Proteins secreted by the human PANC-1 pancreatic cancer cell line in serum-free medium (1 to 398 of 1595)

PANC-1 is a widely used human pancreatic ductal adenocarcinoma cell line with a mesenchymal-like character. After growth in serum-containing medium, the cells were washed and kept overnight in serum-free medium. The collected secretome was concentrated and analysed by gel-fractionated LC-MS/MS with spectral counting.

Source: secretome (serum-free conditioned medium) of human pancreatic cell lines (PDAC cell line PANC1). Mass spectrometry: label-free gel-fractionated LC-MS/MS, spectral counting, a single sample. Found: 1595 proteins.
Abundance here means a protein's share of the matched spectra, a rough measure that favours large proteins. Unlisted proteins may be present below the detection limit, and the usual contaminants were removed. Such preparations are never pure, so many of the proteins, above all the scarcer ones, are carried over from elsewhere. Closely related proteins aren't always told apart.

HSPG2 (Basement membrane-specific heparan sulfate proteoglycan core protein) [P98160]: 3%; SERPINE1 (Plasminogen activator inhibitor 1) [P05121]: 1.3%; LAMA5 (Laminin subunit alpha-5) [O15230]: 1.3%; ACTN4 (Alpha-actinin-4) [O43707]: 1.2%; AHNAK (Neuroblast differentiation-associated protein AHNAK) [Q09666]: 1.1%; ENO1 (Alpha-enolase) [P06733]: 0.91%; AGRN (Agrin) [O00468]: 0.87%; FLNA (Filamin-A) [P21333]: 0.87%; ACTB (Actin, cytoplasmic 1) [P60709]: 0.83%.
FLNB (Filamin-B) [O75369]: 0.82%; PLEC (Plectin) [Q15149]: 0.81%; VIM/PRPH (Vimentin) [P08670]: 0.79%; LAMC1/INCENP (Laminin subunit gamma-1) [P11047]: 0.7%; LGALS3BP (Galectin-3-binding protein) [Q08380]: 0.64%; HSP90AA1/HSP90AA2P/HSP90AA4P (Heat shock protein HSP 90-alpha) [P07900]: 0.63%; COL18A1 (Collagen alpha-1(XVIII) chain) [P39060]: 0.63%; PSAP (Prosaposin) [P07602]: 0.62%; MYH9 (Myosin-9) [P35579]: 0.62%.
LAMB1 (Laminin subunit beta-1) [P07942]: 0.61%; MSN (Moesin) [P26038]: 0.59%; L1CAM (Neural cell adhesion molecule L1) [P32004]: 0.57%; FASN (Fatty acid synthase) [P49327]: 0.53%; TLN1 (Talin-1) [Q9Y490]: 0.51%; APP (Amyloid-beta precursor protein) [P05067]: 0.49%; PKM (Pyruvate kinase PKM) [P14618]: 0.48%; GAPDH/GAPDHS (Glyceraldehyde-3-phosphate dehydrogenase) [P04406]: 0.48%; HSPA8 (Heat shock cognate 71 kDa protein) [P11142]: 0.47%.
THBS1 (Thrombospondin-1) [P07996]: 0.46%; ALDOA (Fructose-bisphosphate aldolase A) [P04075]: 0.46%; LMNA/SPATA1 (Prelamin-A/C) [P02545]: 0.45%; TMPRSS13 (Transmembrane protease serine 13) [Q9BYE2]: 0.43%; CLTC (Clathrin heavy chain 1) [Q00610]: 0.43%; ANPEP (Aminopeptidase N) [P15144]: 0.43%; IGF2R (Cation-independent mannose-6-phosphate receptor) [P11717]: 0.42%; IQGAP1 (Ras GTPase-activating-like protein IQGAP1) [P46940]: 0.42%; CD109/CCDC138 (CD109 antigen) [Q6YHK3]: 0.41%.
TGFBI (Transforming growth factor-beta-induced protein ig-h3) [Q15582]: 0.41%; QSOX1 (Sulfhydryl oxidase 1) [O00391]: 0.41%; DYNC1H1 (Cytoplasmic dynein 1 heavy chain 1) [Q14204]: 0.4%; FAT1 (Protocadherin Fat 1) [Q14517]: 0.39%; PGK1 (Phosphoglycerate kinase 1) [P00558]: 0.38%; APLP2 (Amyloid beta precursor like protein 2) [Q06481]: 0.38%; GSN/DNAI7 (Gelsolin) [P06396]: 0.37%; YWHAZ (14-3-3 protein zeta/delta) [P63104]: 0.37%; KRT8 (Keratin, type II cytoskeletal 8) [P05787]: 0.37%.
PLAU (Urokinase-type plasminogen activator) [P00749]: 0.37%; HSP90AB1 (Heat shock protein HSP 90-beta) [P08238]: 0.37%; PPIA/PPIAL4F/PPIAL4C/… (Peptidyl-prolyl cis-trans isomerase A) [P62937]: 0.35%; SPTAN1 (Spectrin alpha chain, non-erythrocytic 1) [Q13813]: 0.35%; LTBP2 (Latent-transforming growth factor beta-binding protein 2) [Q14767]: 0.34%; EEF1A1/EEF1A1P5 (Elongation factor 1-alpha 1) [P68104]: 0.33%; SPTBN1 (Spectrin beta chain, non-erythrocytic 1) [Q01082]: 0.33%; CTSD (Cathepsin D) [P07339]: 0.33%; MMP2 (72 kDa type IV collagenase) [P08253]: 0.32%.
CLSTN1 (Calsyntenin-1) [O94985]: 0.31%; VCP (Transitional endoplasmic reticulum ATPase) [P55072]: 0.31%; VCL (Vinculin) [P18206]: 0.31%; CD44 (CD44 antigen) [P16070]: 0.3%; HSPA5 (Endoplasmic reticulum chaperone BiP) [P11021]: 0.3%; LDHA/LDHAL6A (L-lactate dehydrogenase A chain) [P00338]: 0.27%; G6PD (Glucose-6-phosphate 1-dehydrogenase) [P11413]: 0.27%; EGFR/ERBB2 (Epidermal growth factor receptor) [P00533]: 0.27%; C3/METTL18 (Complement C3) [P01024]: 0.27%.
FBLN1 (Fibulin-1) [P23142]: 0.27%; TKT (Transketolase) [P29401]: 0.27%; YWHAE (14-3-3 protein epsilon) [P62258]: 0.26%; ACTN1 (Alpha-actinin-1) [P12814]: 0.26%; CLU (Clusterin) [P10909]: 0.25%; CCN2 (CCN family member 2) [P29279]: 0.25%; ANXA2 (Annexin A2) [P07355]: 0.25%; EZR (Ezrin) [P15311]: 0.25%; PRDX1 (Peroxiredoxin-1) [Q06830]: 0.24%.
TPI1 (Triosephosphate isomerase) [P60174]: 0.24%; HSPA1B/HSPA1A (Heat shock 70 kDa protein 1B) [P0DMV9]: 0.24%; PLOD3 (Multifunctional procollagen lysine hydroxylase and glycosyltransferase LH3) [O60568]: 0.24%; CSPG4 (Chondroitin sulfate proteoglycan 4) [Q6UVK1]: 0.24%; APOE (Apolipoprotein E) [P02649]: 0.23%; TIMP1 (Metalloproteinase inhibitor 1) [P01033]: 0.23%; ITGB1 (Integrin beta-1) [P05556]: 0.23%; CFL1 (Cofilin-1) [P23528]: 0.23%; EPHA2 (Ephrin type-A receptor 2) [P29317]: 0.23%.
HNRNPA2B1 (Heterogeneous nuclear ribonucleoproteins A2/B1) [P22626]: 0.23%; TUBB4B (Tubulin beta-4B chain) [P68371]: 0.23%; TUBA1B/TUBAL3/TUBA4B (Tubulin alpha-1B chain) [P68363]: 0.22%; MRC2 (C-type mannose receptor 2) [Q9UBG0]: 0.22%; NUCB1 (Nucleobindin-1) [Q02818]: 0.22%; MYOF (Myoferlin) [Q9NZM1]: 0.22%; GANAB (Neutral alpha-glucosidase AB) [Q14697]: 0.22%; PYGB (Glycogen phosphorylase, brain form) [P11216]: 0.22%; RPS27A/UBA52/UBB/… (Ubiquitin-ribosomal protein eS31 fusion protein) [P62979]: 0.21%.
PGAM1 (Phosphoglycerate mutase 1) [P18669]: 0.21%; SDK1/SDK2 (Protein sidekick-1) [Q7Z5N4]: 0.21%; EEF2 (Elongation factor 2) [P13639]: 0.21%; ATRN (Attractin) [O75882]: 0.21%; PFN1 (Profilin-1) [P07737]: 0.21%; FN1 (Fibronectin) [P02751]: 0.21%; MACF1 (Microtubule-actin cross-linking factor 1, isoforms 1/2/3/4/5) [Q9UPN3]: 0.2%; CDH2 (Cadherin-2) [P19022]: 0.2%; GPI/SIX5 (Glucose-6-phosphate isomerase) [P06744]: 0.2%.
NME2 (Nucleoside diphosphate kinase B) [P22392]: 0.2%; YWHAQ (14-3-3 protein theta) [P27348]: 0.2%; TFRC/TFR2 (Transferrin receptor protein 1) [P02786]: 0.19%; HMGB1/HMGB1P1 (High mobility group protein B1) [P09429]: 0.19%; SDF4 (45 kDa calcium-binding protein) [Q9BRK5]: 0.19%; FSCN1 (Fascin) [Q16658]: 0.19%; CRIM1 (Cysteine-rich motor neuron 1 protein) [Q9NZV1]: 0.19%; HSPA4 (Heat shock 70 kDa protein 4) [P34932]: 0.19%; VWA1 (von Willebrand factor A domain-containing protein 1) [Q6PCB0]: 0.18%.
KRT18 (Keratin, type I cytoskeletal 18) [P05783]: 0.18%; CCN1 (CCN family member 1) [O00622]: 0.18%; FAM3C (Protein FAM3C) [Q92520]: 0.18%; HLA-A (HLA class I histocompatibility antigen, A alpha chain) [P04439]: 0.18%; CLIC1 (Chloride intracellular channel protein 1) [O00299]: 0.17%; EPRS1 (Bifunctional glutamate/proline--tRNA ligase) [P07814]: 0.17%; P4HB (Protein disulfide-isomerase) [P07237]: 0.17%; LAMA4 (Laminin subunit alpha-4) [Q16363]: 0.17%; LTBP3 (Latent-transforming growth factor beta-binding protein 3) [Q9NS15]: 0.17%.
SEMA3C (Semaphorin-3C) [Q99985]: 0.17%; NCL (Nucleolin) [P19338]: 0.17%; DAG1 (Dystroglycan 1) [Q14118]: 0.17%; DKK1/DKK2 (Dickkopf-related protein 1) [O94907]: 0.16%; ITGA2 (Integrin alpha-2) [P17301]: 0.16%; FTL (Ferritin light chain) [P02792]: 0.16%; ITGA3 (Integrin alpha-3) [P26006]: 0.16%; GPC1 (Glypican-1) [P35052]: 0.16%; EFEMP1 (EGF-containing fibulin-like extracellular matrix protein 1) [Q12805]: 0.16%.
GSTP1 (Glutathione S-transferase P) [P09211]: 0.16%; TIMP2 (Metalloproteinase inhibitor 2) [P16035]: 0.16%; PTK7 (Inactive tyrosine-protein kinase 7) [Q13308]: 0.16%; SEMA4B (Semaphorin-4B) [Q9NPR2]: 0.16%; MFGE8 (Lactadherin) [Q08431]: 0.15%; PARK7 (Parkinson disease protein 7) [Q99497]: 0.15%; HYOU1 (Hypoxia up-regulated protein 1) [Q9Y4L1]: 0.15%; GDI2 (Rab GDP dissociation inhibitor beta) [P50395]: 0.15%; GALNT2/GALNT4 (Polypeptide N-acetylgalactosaminyltransferase 2) [Q10471]: 0.14%.
LTBP1 (Latent-transforming growth factor beta-binding protein 1) [Q14766]: 0.14%; PRSS23 (Serine protease 23) [O95084]: 0.14%; LOXL2 (Lysyl oxidase homolog 2) [Q9Y4K0]: 0.14%; PDIA3 (Protein disulfide-isomerase A3) [P30101]: 0.14%; CSF1 (Macrophage colony-stimulating factor 1) [P09603]: 0.13%; ALCAM (CD166 antigen) [Q13740]: 0.13%; MAN2A1 (Alpha-mannosidase 2) [Q16706]: 0.13%; PTPRF (Receptor-type tyrosine-protein phosphatase F) [P10586]: 0.13%; TGFB2 (Transforming growth factor beta-2 proprotein) [P61812]: 0.13%.
EEF1G (Elongation factor 1-gamma) [P26641]: 0.13%; DDB1 (DNA damage-binding protein 1) [Q16531]: 0.13%; CAPZB (F-actin-capping protein subunit beta) [P47756]: 0.13%; CST3 (Cystatin-C) [P01034]: 0.13%; WDR1 (WD repeat-containing protein 1) [O75083]: 0.13%; HEXA (Beta-hexosaminidase subunit alpha) [P06865]: 0.13%; ABCC1 (Multidrug resistance-associated protein 1) [P33527]: 0.13%; IGFBP2 (Insulin-like growth factor-binding protein 2) [P18065]: 0.13%; LAMB2/LAMB4 (Laminin subunit beta-2) [P55268]: 0.13%.
PDIA4 (Protein disulfide-isomerase A4) [P13667]: 0.12%; HEXB (Beta-hexosaminidase subunit beta) [P07686]: 0.12%; FTH1 (Ferritin heavy chain) [P02794]: 0.12%; PLOD1 (Procollagen-lysine,2-oxoglutarate 5-dioxygenase 1) [Q02809]: 0.12%; CLIC4 (Chloride intracellular channel protein 4) [Q9Y696]: 0.12%; EIF3A (Eukaryotic translation initiation factor 3 subunit A) [Q14152]: 0.12%; CARS1 (Cysteine--tRNA ligase, cytoplasmic) [P49589]: 0.12%; KTN1 (Kinectin) [Q86UP2]: 0.12%; PSMA1 (Proteasome subunit alpha type-1) [P25786]: 0.12%.
SORL1 (Sortilin-related receptor) [Q92673]: 0.12%; COL12A1 (Collagen alpha-1(XII) chain) [Q99715]: 0.12%; CAP1/CAP2 (Adenylyl cyclase-associated protein 1) [Q01518]: 0.12%; NT5E (5'-nucleotidase) [P21589]: 0.12%; BCAM (Basal cell adhesion molecule) [P50895]: 0.12%; SDCBP (Syntenin-1) [O00560]: 0.12%; SLC3A2 (Amino acid transporter heavy chain SLC3A2) [P08195]: 0.12%; LGALS1 (Galectin-1) [P09382]: 0.12%; CALR (Calreticulin) [P27797]: 0.12%.
LDHB/LDHC (L-lactate dehydrogenase B chain) [P07195]: 0.12%; NPEPPS/NPEPPSL1 (Puromycin-sensitive aminopeptidase) [P55786]: 0.12%; YWHAB (14-3-3 protein beta/alpha) [P31946]: 0.12%; CCT8 (T-complex protein 1 subunit theta) [P50990]: 0.12%; STIP1 (Stress-induced-phosphoprotein 1) [P31948]: 0.12%; ATP1A1/ATP1A3/ATP1A2/… (Sodium/potassium-transporting ATPase subunit alpha-1) [P05023]: 0.11%; PSMA6 (Proteasome subunit alpha type-6) [P60900]: 0.11%; GALNT7 (N-acetylgalactosaminyltransferase 7) [Q86SF2]: 0.11%; LCN2 (Neutrophil gelatinase-associated lipocalin) [P80188]: 0.11%.
TPM3 (Tropomyosin alpha-3 chain) [P06753]: 0.11%; TAGLN2 (Transgelin-2) [P37802]: 0.11%; EPHB2/EPHB1/EPHA6/… (Ephrin type-B receptor 2) [P29323]: 0.11%; EHD1 (EH domain-containing protein 1) [Q9H4M9]: 0.11%; EIF4A1 (Eukaryotic initiation factor 4A-I) [P60842]: 0.11%; GARS1 (Glycine--tRNA ligase) [P41250]: 0.11%; PEBP1 (Phosphatidylethanolamine-binding protein 1) [P30086]: 0.11%; KPNB1 (Importin subunit beta-1) [Q14974]: 0.11%; SPARC (SPARC) [P09486]: 0.11%.
GSTO1 (Glutathione S-transferase omega-1) [P78417]: 0.11%; LRP1 (Prolow-density lipoprotein receptor-related protein 1) [Q07954]: 0.11%; BSG (Basigin) [P35613]: 0.11%; TALDO1 (Transaldolase) [P37837]: 0.11%; HSP90B1 (Endoplasmin) [P14625]: 0.11%; UBR4 (E3 ubiquitin-protein ligase UBR4) [Q5T4S7]: 0.11%; YWHAG (14-3-3 protein gamma) [P61981]: 0.11%; CP (Ceruloplasmin) [P00450]: 0.11%; HNRNPA1/HNRNPA1L2 (Heterogeneous nuclear ribonucleoprotein A1) [P09651]: 0.11%.
PA2G4 (Proliferation-associated protein 2G4) [Q9UQ80]: 0.11%; MAP4 (Microtubule-associated protein 4) [P27816]: 0.11%; AXL (Tyrosine-protein kinase receptor UFO) [P30530]: 0.11%; CTTN (Src substrate cortactin) [Q14247]: 0.1%; B2M (Beta-2-microglobulin) [P61769]: 0.1%; SEZ6L2 (Seizure 6-like protein 2) [Q6UXD5]: 0.1%; CALU (Calumenin) [O43852]: 0.1%; PLXNB2 (Plexin-B2) [O15031]: 0.1%; COL5A2 (Collagen alpha-2(V) chain) [P05997]: 0.1%.
GDI1 (Rab GDP dissociation inhibitor alpha) [P31150]: 0.1%; PAM (Peptidyl-glycine alpha-amidating monooxygenase) [P19021]: 0.1%; UBA1 (Ubiquitin-like modifier-activating enzyme 1) [P22314]: 0.1%; MDK (Midkine) [P21741]: 0.097%; LNPEP (Leucyl-cystinyl aminopeptidase) [Q9UIQ6]: 0.097%; TARS1 (Threonine--tRNA ligase 1, cytoplasmic) [P26639]: 0.097%; NID1 (Nidogen-1) [P14543]: 0.097%; TPR (Nucleoprotein TPR) [P12270]: 0.097%; PPIB (Peptidyl-prolyl cis-trans isomerase B) [P23284]: 0.097%.
CCT3 (T-complex protein 1 subunit gamma) [P49368]: 0.097%; C4B (Complement C4-B) [P0C0L5]: 0.097%; CTBS (Di-N-acetylchitobiase) [Q01459]: 0.097%; PTPRK (Receptor-type tyrosine-protein phosphatase kappa) [Q15262]: 0.095%; B3GNT7 (UDP-GlcNAc:betaGal beta-1,3-N-acetylglucosaminyltransferase 7) [Q8NFL0]: 0.095%; EIF5A/EIF5AL1 (Eukaryotic translation initiation factor 5A-1) [P63241]: 0.095%; CTSC (Dipeptidyl peptidase 1) [P53634]: 0.095%; ACTC1/ACTA1 (Actin, alpha cardiac muscle 1) [P68032]: 0.095%; TNNC2 (Troponin C, skeletal muscle) [P02585]: 0.095%.
PRDX6 (Peroxiredoxin-6) [P30041]: 0.095%; NRP1 (Neuropilin-1) [O14786]: 0.095%; CCT2 (T-complex protein 1 subunit beta) [P78371]: 0.092%; SFN (14-3-3 protein sigma) [P31947]: 0.092%; GOT1 (Aspartate aminotransferase, cytoplasmic) [P17174]: 0.092%; PDCD6IP (Programmed cell death 6-interacting protein) [Q8WUM4]: 0.092%; ADAM10 (Disintegrin and metalloproteinase domain-containing protein 10) [O14672]: 0.092%; SOD1 (Superoxide dismutase [Cu-Zn]) [P00441]: 0.092%; TPM4 (Tropomyosin alpha-4 chain) [P67936]: 0.092%.
PLS3 (Plastin-3) [P13797]: 0.09%; PFKP (ATP-dependent 6-phosphofructokinase, platelet type) [Q01813]: 0.09%; PSMA3 (Proteasome subunit alpha type-3) [P25788]: 0.09%; UGGT1/UGGT2 (UDP-glucose:glycoprotein glucosyltransferase 1) [Q9NYU2]: 0.09%; ARHGDIA (Rho GDP-dissociation inhibitor 1) [P52565]: 0.09%; AKAP12 (A-kinase anchor protein 12) [Q02952]: 0.09%; ANXA1 (Annexin A1) [P04083]: 0.087%; THBS3 (Thrombospondin-3) [P49746]: 0.087%; HNRNPK (Heterogeneous nuclear ribonucleoprotein K) [P61978]: 0.087%.
RAN (GTP-binding nuclear protein Ran) [P62826]: 0.087%; SEMA7A (Semaphorin-7A) [O75326]: 0.087%; AHCY (Adenosylhomocysteinase) [P23526]: 0.087%; CNDP2 (Cytosolic non-specific dipeptidase) [Q96KP4]: 0.087%; TXNRD1 (Thioredoxin reductase 1, cytoplasmic) [Q16881]: 0.087%; ANXA5 (Annexin A5) [P08758]: 0.087%; RDX (Radixin) [P35241]: 0.087%; COL6A1 (Collagen alpha-1(VI) chain) [P12109]: 0.084%; AARS1 (Alanine--tRNA ligase, cytoplasmic) [P49588]: 0.084%.
RNH1 (Ribonuclease inhibitor) [P13489]: 0.084%; PROCR (Endothelial protein C receptor) [Q9UNN8]: 0.084%; NPM1 (Nucleophosmin) [P06748]: 0.084%; ACTR3/ACTR3B/ACTR3C (Actin-related protein 3) [P61158]: 0.084%; LTBP4 (Latent-transforming growth factor beta-binding protein 4) [Q8N2S1]: 0.082%; HMGB2 (High mobility group protein B2) [P26583]: 0.082%; ICAM1 (Intercellular adhesion molecule 1) [P05362]: 0.082%; PSAT1 (Phosphoserine aminotransferase) [Q9Y617]: 0.082%; DSP (Desmoplakin) [P15924]: 0.082%.
IPO7 (Importin-7) [O95373]: 0.082%; GDF15 (Growth/differentiation factor 15) [Q99988]: 0.082%; CTSB (Cathepsin B) [P07858]: 0.079%; LAMC2 (Laminin subunit gamma-2) [Q13753]: 0.079%; COTL1 (Coactosin-like protein) [Q14019]: 0.079%; ATIC (Bifunctional purine biosynthesis protein ATIC) [P31939]: 0.079%; IPO5/RANBP6 (Importin-5) [O00410]: 0.079%; GOLM1 (Golgi membrane protein 1) [Q8NBJ4]: 0.076%; PDLIM1 (PDZ and LIM domain protein 1) [O00151]: 0.076%.
YWHAH (14-3-3 protein eta) [Q04917]: 0.076%; COL1A1 (Collagen alpha-1(I) chain) [P02452]: 0.076%; ITGAV (Integrin alpha-V) [P06756]: 0.076%; CAND1 (Cullin-associated NEDD8-dissociated protein 1) [Q86VP6]: 0.076%; SPAG9/MAPK8IP3 (C-Jun-amino-terminal kinase-interacting protein 4) [O60271]: 0.076%; GLG1 (Golgi apparatus protein 1) [Q92896]: 0.076%; HMGB3 (High mobility group protein B3) [O15347]: 0.076%; HPRT1 (Hypoxanthine-guanine phosphoribosyltransferase) [P00492]: 0.076%; HSPB1 (Heat shock protein beta-1) [P04792]: 0.076%.
PGM1 (Phosphoglucomutase-1) [P36871]: 0.076%; EIF3B (Eukaryotic translation initiation factor 3 subunit B) [P55884]: 0.076%; ECH1 (Delta(3,5)-Delta(2,4)-dienoyl-CoA isomerase, mitochondrial) [Q13011]: 0.076%; HUWE1/CARNS1 (E3 ubiquitin-protein ligase HUWE1) [Q7Z6Z7]: 0.074%; LTA4H (Leukotriene A-4 hydrolase) [P09960]: 0.074%; MDH2 (Malate dehydrogenase, mitochondrial) [P40926]: 0.074%; CCN5 (CCN family member 5) [O76076]: 0.074%; SERPINB6 (Serpin B6) [P35237]: 0.074%; MDH1 (Malate dehydrogenase, cytoplasmic) [P40925]: 0.074%.
SDC4 (Syndecan-4) [P31431]: 0.074%; MET/FRK/SRMS/… (Hepatocyte growth factor receptor) [P08581]: 0.074%; GNB1 (Guanine nucleotide-binding protein G(I)/G(S)/G(T) subunit beta-1) [P62873]: 0.071%; PNP (Purine nucleoside phosphorylase) [P00491]: 0.071%; PGD (6-phosphogluconate dehydrogenase, decarboxylating) [P52209]: 0.071%; PSMA7/PSMA8 (Proteasome subunit alpha type-7) [O14818]: 0.071%; MYO1C (Unconventional myosin-Ic) [O00159]: 0.071%; ECE1 (Endothelin-converting enzyme 1) [P42892]: 0.071%; DDX39B (Spliceosome RNA helicase DDX39B) [Q13838]: 0.071%.
TPP1 (Tripeptidyl-peptidase 1) [O14773]: 0.071%; ASNS (Asparagine synthetase [glutamine-hydrolyzing]) [P08243]: 0.069%; HSPH1 (Heat shock protein 105 kDa) [Q92598]: 0.069%; CHID1 (Chitinase domain-containing protein 1) [Q9BWS9]: 0.069%; MINPP1 (Multiple inositol polyphosphate phosphatase 1) [Q9UNW1]: 0.069%; MAP1B (Microtubule-associated protein 1B) [P46821]: 0.069%; CAD (Multifunctional protein CAD) [P27708]: 0.069%; PLIN3 (Perilipin-3) [O60664]: 0.069%; CCT7 (T-complex protein 1 subunit eta) [Q99832]: 0.069%.
QSOX2 (Sulfhydryl oxidase 2) [Q6ZRP7]: 0.069%; CD151 (CD151 antigen) [P48509]: 0.069%; PSMB3 (Proteasome subunit beta type-3) [P49720]: 0.069%; PTPRJ (Receptor-type tyrosine-protein phosphatase eta) [Q12913]: 0.069%; CCT4 (T-complex protein 1 subunit delta) [P50991]: 0.069%; PCMT1 (Protein-L-isoaspartate(D-aspartate) O-methyltransferase) [P22061]: 0.069%; CTNNA1/CTNNA3 (Catenin alpha-1) [P35221]: 0.069%; LFNG (Beta-1,3-N-acetylglucosaminyltransferase lunatic fringe) [Q8NES3]: 0.069%; CD9 (CD9 antigen) [P21926]: 0.069%.
PSMB5 (Proteasome subunit beta type-5) [P28074]: 0.066%; ARPC1B (Actin-related protein 2/3 complex subunit 1B) [O15143]: 0.066%; MCAM (Cell surface glycoprotein MUC18) [P43121]: 0.066%; CRABP2 (Cellular retinoic acid-binding protein 2) [P29373]: 0.066%; PPL/ABT1 (Periplakin) [O60437]: 0.066%; RAC1 (Ras-related C3 botulinum toxin substrate 1) [P63000]: 0.066%; RNF213 (E3 ubiquitin-protein ligase RNF213) [Q63HN8]: 0.066%; FABP5 (Fatty acid-binding protein 5) [Q01469]: 0.066%; TCP1 (T-complex protein 1 subunit alpha) [P17987]: 0.066%.
ROBO1/ROBO2 (Roundabout homolog 1) [Q9Y6N7]: 0.066%; SF3B3 (Splicing factor 3B subunit 3) [Q15393]: 0.066%; JUP/CTNNB1 (Junction plakoglobin) [P14923]: 0.066%; CD59 (CD59 glycoprotein) [P13987]: 0.066%; XRCC5 (X-ray repair cross-complementing protein 5) [P13010]: 0.066%; DKK3 (Dickkopf-related protein 3) [Q9UBP4]: 0.063%; SEPTIN7/SEPTIN14 (Septin-7) [Q16181]: 0.063%; ACLY (ATP-citrate synthase) [P53396]: 0.063%; PTPRS (Receptor-type tyrosine-protein phosphatase S) [Q13332]: 0.063%.
AKR1A1 (Aldo-keto reductase family 1 member A1) [P14550]: 0.063%; FAT4 (Protocadherin Fat 4) [Q6V0I7]: 0.063%; DIP2B (Disco-interacting protein 2 homolog B) [Q9P265]: 0.063%; PSMB1 (Proteasome subunit beta type-1) [P20618]: 0.063%; AHNAK2 (Protein AHNAK2) [Q8IVF2]: 0.063%; PTX3 (Pentraxin-related protein PTX3) [P26022]: 0.063%; STC2 (Stanniocalcin-2) [O76061]: 0.063%; CACYBP (Calcyclin-binding protein) [Q9HB71]: 0.063%; SLC4A7 (Sodium bicarbonate cotransporter 3) [Q9Y6M7]: 0.063%.
PSMA4 (Proteasome subunit alpha type-4) [P25789]: 0.063%; STMN1/STMN4/SREBF1 (Stathmin) [P16949]: 0.063%; DPP3 (Dipeptidyl peptidase 3) [Q9NY33]: 0.061%; TUBB/TUBB8B (Tubulin beta chain) [P07437]: 0.061%; RHOA (Transforming protein RhoA) [P61586]: 0.061%; HNRNPD (Heterogeneous nuclear ribonucleoprotein D0) [Q14103]: 0.061%; EEF1D (Elongation factor 1-delta) [P29692]: 0.061%; TBCA (Tubulin-specific chaperone A) [O75347]: 0.061%; RRAS (Ras-related protein R-Ras) [P10301]: 0.061%.
UBE2V1 (Ubiquitin-conjugating enzyme E2 variant 1) [Q13404]: 0.061%; PLXNA1 (Plexin-A1) [Q9UIW2]: 0.061%; CAPZA1 (F-actin-capping protein subunit alpha-1) [P52907]: 0.061%; ATP2B4 (Plasma membrane calcium-transporting ATPase 4) [P23634]: 0.058%; CCT6A (T-complex protein 1 subunit zeta) [P40227]: 0.058%; PSMA5 (Proteasome subunit alpha type-5) [P28066]: 0.058%; ALDOC (Fructose-bisphosphate aldolase C) [P09972]: 0.058%; GGH (Gamma-glutamyl hydrolase) [Q92820]: 0.058%; CFH (Complement factor H) [P08603]: 0.058%.
CAPG (Macrophage-capping protein) [P40121]: 0.058%; ATP6AP2 (Renin receptor) [O75787]: 0.058%; COPB2 (Coatomer subunit beta') [P35606]: 0.055%; AP2B1 (AP-2 complex subunit beta) [P63010]: 0.055%; RPL10A (Large ribosomal subunit protein uL1) [P62906]: 0.055%; PSMA2 (Proteasome subunit alpha type-2) [P25787]: 0.055%; CCT5 (T-complex protein 1 subunit epsilon) [P48643]: 0.055%; GPRC5A (Retinoic acid-induced protein 3) [Q8NFJ5]: 0.055%; NAXE (NAD(P)H-hydrate epimerase) [Q8NCW5]: 0.055%.
CSTB (Cystatin-B) [P04080]: 0.055%; PRKCSH (Glucosidase 2 subunit beta) [P14314]: 0.055%; BAIAP2 (BAR/IMD domain-containing adapter protein 2) [Q9UQB8]: 0.055%; TTN (Titin) [Q8WZ42]: 0.055%; CLIP1 (CAP-Gly domain-containing linker protein 1) [P30622]: 0.055%; NUMA1 (Nuclear mitotic apparatus protein 1) [Q14980]: 0.055%; IDH1 (Isocitrate dehydrogenase [NADP] cytoplasmic) [O75874]: 0.055%; NIT2 (Omega-amidase NIT2) [Q9NQR4]: 0.053%; PSMB2 (Proteasome subunit beta type-2) [P49721]: 0.053%.
GRN (Progranulin) [P28799]: 0.053%; PSMB4 (Proteasome subunit beta type-4) [P28070]: 0.053%; TSN (Translin) [Q15631]: 0.053%; SEPTIN9 (Septin-9) [Q9UHD8]: 0.053%; PRCP (Lysosomal Pro-X carboxypeptidase) [P42785]: 0.053%; GLO1 (Lactoylglutathione lyase) [Q04760]: 0.053%; EPB41L2 (Band 4.1-like protein 2) [O43491]: 0.053%; RAB7A (Ras-related protein Rab-7a) [P51149]: 0.053%; EPHB4 (Ephrin type-B receptor 4) [P54760]: 0.053%.
CORO1C (Coronin-1C) [Q9ULV4]: 0.053%; RRBP1/NIN (Ribosome-binding protein 1) [Q9P2E9]: 0.053%; BASP1 (Brain acid soluble protein 1) [P80723]: 0.053%; IGFBP7 (Insulin-like growth factor-binding protein 7) [Q16270]: 0.053%; SLC16A3 (Monocarboxylate transporter 4) [O15427]: 0.053%; ERAP1 (Endoplasmic reticulum aminopeptidase 1) [Q9NZ08]: 0.053%; RNPEP (Aminopeptidase B) [Q9H4A4]: 0.05%; ADGRG6 (Adhesion G-protein coupled receptor G6) [Q86SQ4]: 0.05%; NOMO2/NOMO3 (BOS complex subunit NOMO2) [Q5JPE7]: 0.05%.
CBR1 (Carbonyl reductase [NADPH] 1) [P16152]: 0.05%; SLC7A5/SLC7A7 (Large neutral amino acids transporter small subunit 1) [Q01650]: 0.05%.

Perlecan (HSPG2) leads the list, followed by plasminogen activator inhibitor 1 (SERPINE1) and laminin α5. Vimentin and L1CAM also rank high, in keeping with the mesenchymal-like nature of this line. Many cytoplasmic proteins are present as well, which is common in conditioned medium.